**HNRNPA2B1, Heterogeneous nuclear ribonucleoprotein A2/B1, Canis lupus**

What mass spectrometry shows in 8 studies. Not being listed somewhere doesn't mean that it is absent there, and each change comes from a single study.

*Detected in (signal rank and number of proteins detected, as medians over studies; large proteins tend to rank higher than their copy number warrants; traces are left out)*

- endothelial colony-forming cells [#49 of 7200 (1 study)]
- MDCK cells (Canis lupus familiaris with Influenza A virus) [#35 of 1300 (1 study)]
- SI-6 cells (Canis lupus familiaris with Influenza A virus) [#50 of 1300 (1 study)]
- mammary tumor [#100 of 2000 (1 study)]
- mammary gland stroma [#55 of 160 (1 study)]

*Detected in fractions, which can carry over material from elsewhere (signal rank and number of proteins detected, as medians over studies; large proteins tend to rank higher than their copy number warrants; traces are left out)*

- jejunum, mucus [#160 of 3500 (1 study)]
- duodenum, mucus [#180 of 3300 (1 study)]
- proximal colon, mucus [#180 of 3200 (1 study)]
- ileum, mucus [#180 of 3100 (1 study)]
- distal colon, mucus [#210 of 3600 (1 study)]
- MDCK cells, extracellular vesicles [#110 of 780 (1 study)]
- cecum, mucus [#240 of 2700 (1 study)]
- dog uterine stromal cells, extracellular vesicles [#220 of 2200 (1 study)]
- adipose-derived mesenchymal stem cells, culture medium [#160 of 770 (1 study)]